PPID peptidylprolyl isomerase, Gallus gallus

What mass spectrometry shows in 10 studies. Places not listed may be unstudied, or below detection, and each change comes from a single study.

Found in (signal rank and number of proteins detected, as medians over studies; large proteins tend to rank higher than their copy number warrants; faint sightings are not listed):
bursa of Fabricius (Gallus gallus with Reticuloendotheliosis virus) — no. 200 of 5600 (1 study)
DT40 cells — no. 230 of 5100 (2 studies, 120 to 340)
skeletal muscle — no. 150 of 1000 (1 study)
midbrain — no. 700 of 5800 (1 study)
brain — no. 800 of 6300 (1 study)
chondrogenic micromass culture — no. 790 of 5900 (1 study)
embryonic fibroblasts — no. 510 of 2300 (1 study)
liver — no. 640 of 3300 (2 studies, 230 to 1100)
breast muscle — no. 420 of 1300 (1 study)

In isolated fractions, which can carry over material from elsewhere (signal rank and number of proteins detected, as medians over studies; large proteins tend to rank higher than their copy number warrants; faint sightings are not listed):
DT40 cells, chromatin — no. 890 of 4200 (1 study)